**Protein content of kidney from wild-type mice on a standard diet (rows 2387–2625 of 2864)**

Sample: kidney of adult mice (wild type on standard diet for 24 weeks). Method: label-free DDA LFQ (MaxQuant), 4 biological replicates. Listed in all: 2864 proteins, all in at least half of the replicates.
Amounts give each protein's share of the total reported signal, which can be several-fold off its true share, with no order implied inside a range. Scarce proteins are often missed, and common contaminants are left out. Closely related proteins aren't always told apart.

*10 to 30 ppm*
Aak1 (AP2-associated protein kinase 1) [Q3UHJ0]; Abcb10 (ATP-binding cassette sub-family B member 10, mitochondrial) [Q9JI39]; Abcc4 (ATP-binding cassette sub-family C member 4) [E9Q236]; Acbd3 (Golgi resident protein GCP60) [Q8BMP6]; Actbl2 (Beta-actin-like protein 2) [Q8BFZ3]; Actr10 (Actin-related protein 10) [Q9QZB7]; Akap1 (A-kinase anchor protein 1, mitochondrial) [O08715]; Alg5 (Dolichyl-phosphate beta-glucosyltransferase) [Q9DB25]; Anks4b (Ankyrin repeat and SAM domain-containing protein 4B) [Q8K3X6]; Arfgap1 (ADP-ribosylation factor GTPase-activating protein 1) [Q9EPJ9]; Arfgef2 (Brefeldin A-inhibited guanine nucleotide-exchange protein 2) [A2A5R2]; Arhgap17 (Rho GTPase-activating protein 17) [Q3UIA2]; Arhgef7 (Rho guanine nucleotide exchange factor 7) [Q9ES28]; Arrb1 (Beta-arrestin-1) [Q8BWG8]; Asph (Aspartyl/asparaginyl beta-hydroxylase) [Q8BSY0]; Atp13a1 (Endoplasmic reticulum transmembrane helix translocase) [Q9EPE9].
Babam2 (BRISC and BRCA1-A complex member 2) [Q8K3W0]; Bag1 (BAG family molecular chaperone regulator 1) [Q60739]; Birc6 (Dual E2 ubiquitin-conjugating enzyme/E3 ubiquitin-protein ligase BIRC6) [O88738]; Bzw1 (eIF5-mimic protein 2) [Q9CQC6]; C4bpa (C4b-binding protein) [P08607]; Card19 (Caspase recruitment domain-containing protein 19) [Q9D1I2]; Cast (Calpastatin) [P51125]; Ccar2 (Cell cycle and apoptosis regulator protein 2) [Q8VDP4]; Ccdc25 (Coiled-coil domain-containing protein 25) [Q78PG9]; Cd63 (CD63 antigen) [P41731]; Cdc42bpb (Serine/threonine-protein kinase MRCK beta) [Q7TT50]; Cert1 (Ceramide transfer protein) [Q9EQG9]; Ces2e (Pyrethroid hydrolase Ces2e) [Q8BK48]; Cfhr2 (Complement factor H-related 2) [Q4LDF6]; Cfi (Complement factor I) [Q61129]; Ckap4 (Cytoskeleton-associated protein 4) [Q8BMK4].
Clip1 (CAP-Gly domain-containing linker protein 1) [Q922J3]; Clns1a (Methylosome subunit pICln) [Q61189]; Col4a3 (Collagen alpha-3(IV) chain) [Q9QZS0]; Cops5 (COP9 signalosome complex subunit 5) [O35864]; Cops8 (COP9 signalosome complex subunit 8) [Q8VBV7]; Cst3 (Cystatin-C) [P21460]; Ctbs (Di-N-acetylchitobiase) [Q8R242]; Cul3 (Cullin-3) [Q9JLV5]; Cul4b/Cul4a (Cullin-4B) [A2A432]; Cygb (Cytoglobin) [Q9CX80]; Cyp2d26 (Cytochrome P450 2D26) [Q8CIM7]; Cystm1 (Cysteine-rich and transmembrane domain-containing protein 1) [Q8K353]; Dbn1 (Drebrin) [Q9QXS6]; Ddx46 (Probable ATP-dependent RNA helicase DDX46) [Q569Z5]; Dmac2l (ATP synthase subunit s, mitochondrial) [Q9CRA7]; Dnajb12 (DnaJ homolog subfamily B member 12) [Q9QYI4].
Dnajc19 (Mitochondrial import inner membrane translocase subunit TIM14) [Q9CQV7]; Dnajc5 (DnaJ homolog subfamily C member 5) [P60904]; Dock1 (Dedicator of cytokinesis protein 1) [Q8BUR4]; Dpy30 (Protein dpy-30 homolog) [Q99LT0]; Dtymk (Thymidylate kinase) [P97930]; Ecsit (Evolutionarily conserved signaling intermediate in Toll pathway, mitochondrial) [Q9QZH6]; Eef1e1 (Eukaryotic translation elongation factor 1 epsilon-1) [Q9D1M4]; Efl1 (Elongation factor-like GTPase 1) [Q8C0D5]; Eif2b2 (Translation initiation factor eIF2B subunit beta) [Q99LD9]; Eif2b4 (Translation initiation factor eIF2B subunit delta) [Q61749]; Elovl1 (Very long chain fatty acid elongase 1) [Q9JLJ5]; Emb (Embigin) [P21995]; Emc8 (ER membrane protein complex subunit 8) [O70378]; Eps8 (Epidermal growth factor receptor kinase substrate 8) [Q08509]; Ermp1 (Endoplasmic reticulum metallopeptidase 1) [Q3UVK0]; Exoc1 (Exocyst complex component 1) [Q8R3S6].
Exoc2 (Exocyst complex component 2) [Q9D4H1]; Exoc5 (Exocyst complex component 5) [Q3TPX4]; Fam210a (Protein FAM210A) [Q8BGY7]; Fam98b (Protein FAM98B) [Q80VD1]; Fars2 (Phenylalanine--tRNA ligase, mitochondrial) [Q99M01]; Fbp2 (Fructose-1,6-bisphosphatase isozyme 2) [P70695]; Fbxo22 (F-box only protein 22) [Q78JE5]; Fcgr2/Fcgr3 (Low affinity immunoglobulin gamma Fc region receptor II) [P08101]; Fcsk (L-fucose kinase) [Q7TMC8]; Ftcd (Formimidoyltransferase-cyclodeaminase) [Q91XD4]; Fxr1 (RNA-binding protein FXR1) [Q61584]; Gak (Cyclin-G-associated kinase) [Q99KY4]; Galc (Galactocerebrosidase) [P54818]; Ghdc (GH3 domain-containing protein) [Q99J23]; Ghitm (Growth hormone-inducible transmembrane protein) [Q91VC9]; Glb1l (Beta-galactosidase-1-like protein) [Q8VC60].
Glyr1 (Cytokine-like nuclear factor N-PAC) [Q922P9]; Gmppb (Mannose-1-phosphate guanylyltransferase catalytic subunit beta) [Q8BTZ7]; Gpc4 (Glypican-4) [P51655]; Gprc5c (G-protein coupled receptor family C group 5 member C) [Q8K3J9]; Gramd1b (Protein Aster-B) [Q80TI0]; Gtf2i (General transcription factor II-I) [Q9ESZ8]; H1-2 (Histone H1.2) [P15864]; Hcfc1 (Host cell factor 1) [Q61191]; Hmgn5 (High mobility group nucleosome-binding domain-containing protein 5) [Q9JL35]; Hpd (4-hydroxyphenylpyruvate dioxygenase) [P49429]; Htt (Huntingtin) [P42859]; Huwe1 (E3 ubiquitin-protein ligase HUWE1) [Q7TMY8]; Ifi30 (Gamma-interferon-inducible lysosomal thiol reductase) [Q9ESY9]; Itih3 (Inter-alpha-trypsin inhibitor heavy chain H3) [Q61704]; Itih5 (Inter-alpha-trypsin inhibitor heavy chain H5) [Q8BJD1]; Itsn2 (Intersectin-2) [Q9Z0R6].
Jpt2 (Jupiter microtubule associated homolog 2) [Q6PGH2]; Kif21a (Kinesin-like protein KIF21A) [Q9QXL2]; Kpna3 (Importin subunit alpha-4) [O35344]; Lancl1 (Glutathione S-transferase LANCL1) [O89112]; Lancl2 (LanC-like protein 2) [Q9JJK2]; Lgals3bp (Galectin-3-binding protein) [Q07797]; Lrp1 (Prolow-density lipoprotein receptor-related protein 1) [Q91ZX7]; Lrrc1 (Leucine-rich repeat-containing protein 1) [Q80VQ1]; Lsm8 (U6 snRNA-associated Sm-like protein LSm8) [Q6ZWM4]; Lxn (Latexin) [P70202]; Man1a1 (Mannosyl-oligosaccharide 1,2-alpha-mannosidase IA) [P45700]; Maoa (Amine oxidase [flavin-containing] A) [Q64133]; Map7 (Ensconsin) [O88735]; Mapk14 (Mitogen-activated protein kinase 14) [P47811]; Mfn2 (Mitofusin-2) [Q80U63]; Mfsd4b5 (Major facilitator superfamily domain containing 4B5) [E9PYY6].
Mgll (Monoglyceride lipase) [O35678]; Mia2 (Melanoma inhibitory activity protein 2) [Q91ZV0]; Mlst8 (Target of rapamycin complex subunit LST8) [Q9DCJ1]; Mob1a/Mob1b (MOB kinase activator 1A) [Q921Y0]; Mocs1 (Molybdenum cofactor biosynthesis protein 1) [Q5RKZ7]; Mpdu1 (Mannose-P-dolichol utilization defect 1 protein) [Q9R0Q9]; Mrpl10 (Large ribosomal subunit protein uL10m) [Q3TBW2]; Mrpl14 (Large ribosomal subunit protein uL14m) [Q9D1I6]; Mrpl24 (Large ribosomal subunit protein uL24m) [Q9CQ06]; Mrpl47 (Large ribosomal subunit protein uL29m) [Q8K2Y7]; Mrpl48 (Large ribosomal subunit protein mL48) [Q8JZS9]; Mrpl53 (Large ribosomal subunit protein mL53) [Q9D1H8]; Mrps2 (Small ribosomal subunit protein uS2m) [Q924T2]; Mrps25 (Small ribosomal subunit protein mS25) [Q9D125]; Mrps26 (Small ribosomal subunit protein mS26) [Q80ZS3]; Mturn (Maturin) [Q8CGA4].
Myo1b (Unconventional myosin-Ib) [P46735]; Naalad2 (N-acetylated-alpha-linked acidic dipeptidase 2) [Q9CZR2]; Nagk (N-acetyl-D-glucosamine kinase) [Q9QZ08]; Nans (N-acetylneuraminate-9-phosphate synthase) [Q99J77]; Ndufaf1 (Complex I intermediate-associated protein 30, mitochondrial) [Q9CWX2]; Nes (Nestin) [Q6P5H2]; Neu1 (Sialidase-1) [O35657]; Nhlrc3 (NHL repeat-containing protein 3) [Q8CCH2]; Niban1 (Protein Niban 1) [Q3UW53]; Nif3l1 (NIF3-like protein 1) [Q9EQ80]; Nlrx1 (NLR family member X1) [Q3TL44]; Nop58 (Nucleolar protein 58) [Q6DFW4]; Nrdc (Nardilysin) [Q8BHG1]; Nubpl (Iron-sulfur cluster transfer protein NUBPL) [Q9CWD8]; Numb (Protein numb homolog) [Q9QZS3]; Obp1a (Odorant-binding protein 1a) [Q9D3H2].
Osbpl11/Osbpl10 (Oxysterol-binding protein-related protein 11) [Q8CI95]; Osbpl9 (Oxysterol-binding protein-related protein 9) [A2A8Z1]; Oxsr1 (Serine/threonine-protein kinase OSR1) [Q6P9R2]; P01843 (Ig lambda-1 chain C region); Pafah1b3 (Platelet-activating factor acetylhydrolase IB subunit alpha1) [Q61205]; Pals1 (Protein PALS1) [Q9JLB2]; Pdap1 (28 kDa heat- and acid-stable phosphoprotein) [Q3UHX2]; Pdk1 ([Pyruvate dehydrogenase (acetyl-transferring)] kinase isozyme 1, mitochondrial) [Q8BFP9]; Pdlim7 (PDZ and LIM domain protein 7) [Q3TJD7]; Pex19 (Peroxisomal biogenesis factor 19) [Q8VCI5]; Pex3 (Peroxisomal biogenesis factor 3) [Q9QXY9]; Pgrmc2 (Membrane-associated progesterone receptor component 2) [Q80UU9]; Phactr4 (Phosphatase and actin regulator 4) [Q501J7]; Phgdh (D-3-phosphoglycerate dehydrogenase) [Q61753]; Phldb2 (Pleckstrin homology-like domain family B member 2) [Q8K1N2]; Pigk (GPI-anchor transamidase) [Q9CXY9].
Pisd (Phosphatidylserine decarboxylase proenzyme, mitochondrial) [Q8BSF4]; Plrg1 (Pleiotropic regulator 1) [Q922V4]; Ppil1 (Peptidyl-prolyl cis-trans isomerase-like 1) [Q9D0W5]; Ppm1f (Protein phosphatase 1F) [Q8CGA0]; Ppp2r5a (Serine/threonine-protein phosphatase 2A 56 kDa regulatory subunit alpha isoform) [Q6PD03]; Ppp5c (Serine/threonine-protein phosphatase 5) [Q60676]; Ppt2 (Lysosomal thioesterase PPT2) [O35448]; Prcp (Lysosomal Pro-X carboxypeptidase) [Q7TMR0]; Pspc1 (Paraspeckle component 1) [Q8R326]; Psph (Phosphoserine phosphatase) [Q99LS3]; Ptgr1 (Prostaglandin reductase 1) [Q91YR9]; Ptpmt1 (Phosphatidylglycerophosphatase and protein-tyrosine phosphatase 1) [Q66GT5]; Ptpra (Receptor-type tyrosine-protein phosphatase alpha) [P18052]; Ptprf (Receptor-type tyrosine-protein phosphatase F) [A2A8L5]; Q5EBG8 (Uncharacterized protein C1orf50 homolog); Rab17 (Ras-related protein Rab-17) [P35292].
Rad21 (Double-strand-break repair protein rad21 homolog) [Q61550]; Rai14 (Ankycorbin) [Q9EP71]; Raly (RNA-binding protein Raly) [Q64012]; Rbbp7 (Histone-binding protein RBBP7) [Q60973]; Rbx1 (E3 ubiquitin-protein ligase RBX1) [P62878]; Rcc2 (Protein RCC2) [Q8BK67]; RO60 (RNA-binding protein Ro60) [O08848]; Rpl19 (Large ribosomal subunit protein eL19) [P84099]; Rpl6 (Large ribosomal subunit protein eL6) [P47911]; Rpl7a (Large ribosomal subunit protein eL8) [P12970]; Rpl8 (Large ribosomal subunit protein uL2) [P62918]; Rragc/Rragd (Ras-related GTP-binding protein C) [Q99K70]; S100a13 (Protein S100-A13) [P97352]; Sdhaf2 (Succinate dehydrogenase assembly factor 2, mitochondrial) [Q8C6I2]; Sec61b (Protein transport protein Sec61 subunit beta) [Q9CQS8]; Sec63 (Translocation protein SEC63 homolog) [Q8VHE0].
Septin4 (Septin-4) [P28661]; Serping1 (Plasma protease C1 inhibitor) [P97290]; Setd3 (Actin-histidine N-methyltransferase) [Q91WC0]; Sf1 (Splicing factor 1) [Q64213]; Sfn (14-3-3 protein sigma) [O70456]; Sfxn5 (Sideroflexin-5) [Q925N0]; Slc25a22 (Mitochondrial glutamate carrier 1) [Q9D6M3]; Slc25a36 (Solute carrier family 25 member 36) [Q922G0]; Slc26a1 (Sulfate anion transporter 1) [P58735]; Sltm (SAFB-like transcription modulator) [Q8CH25]; Smad3 (Mothers against decapentaplegic homolog 3) [Q8BUN5]; Snx7 (Sorting nexin-7) [Q9CY18]; Srp54 (Signal recognition particle subunit SRP54) [P14576]; Srprb (Signal recognition particle receptor subunit beta) [P47758]; Srrm2 (Serine/arginine repetitive matrix protein 2) [Q8BTI8]; Ssrp1 (FACT complex subunit SSRP1) [Q08943].
Supv3l1 (ATP-dependent RNA helicase SUPV3L1, mitochondrial) [Q80YD1]; Surf1 (Surfeit locus protein 1) [P09925]; Syne2 (Nesprin-2) [Q6ZWQ0]; Synpo (Synaptopodin) [Q8CC35]; Tbc1d1 (TBC1 domain family member 1) [Q60949]; Tbc1d13 (TBC1 domain family member 13) [Q8R3D1]; Tbl2 (Transducin beta-like protein 2) [Q9R099]; Timm10b (Mitochondrial import inner membrane translocase subunit Tim10 B) [Q9WV96]; Timm29 (Mitochondrial import inner membrane translocase subunit Tim29) [Q8BGX2]; Tmbim6 (Bax inhibitor 1) [Q9D2C7]; Tmed5 (Transmembrane emp24 domain-containing protein 5) [Q9CXE7]; Tmed9 (Transmembrane emp24 domain-containing protein 9) [Q99KF1]; Tmem135 (Transmembrane protein 135) [Q9CYV5]; Tollip (Toll-interacting protein) [Q9QZ06]; Tor1aip2 (Torsin-1A-interacting protein 2) [Q8BYU6]; Tra2a (Transformer-2 protein homolog alpha) [Q6PFR5].
Tra2b (Transformer-2 protein homolog beta) [P62996]; Trpv4 (Transient receptor potential cation channel subfamily V member 4) [Q9EPK8]; Ubr4 (E3 ubiquitin-protein ligase UBR4) [A2AN08]; Uchl5 (Ubiquitin carboxyl-terminal hydrolase isozyme L5) [Q9WUP7]; Ufd1 (Ubiquitin recognition factor in ER-associated degradation protein 1) [P70362]; Unc119b (Protein unc-119 homolog B) [Q8C4B4]; Upb1 (Beta-ureidopropionase) [Q8VC97]; Usp7 (Ubiquitin carboxyl-terminal hydrolase 7) [Q6A4J8]; Vps26b (Vacuolar protein sorting-associated protein 26B) [Q8C0E2]; Vps36 (Vacuolar protein-sorting-associated protein 36) [Q91XD6]; Washc4 (WASH complex subunit 4) [Q3UMB9]; Wbp2 (WW domain-binding protein 2) [P97765]; Xrn2 (5'-3' exoribonuclease 2) [Q9DBR1]; Yap1 (Transcriptional coactivator YAP1) [P46938]; Zfpl1 (Zinc finger protein-like 1) [Q9DB43].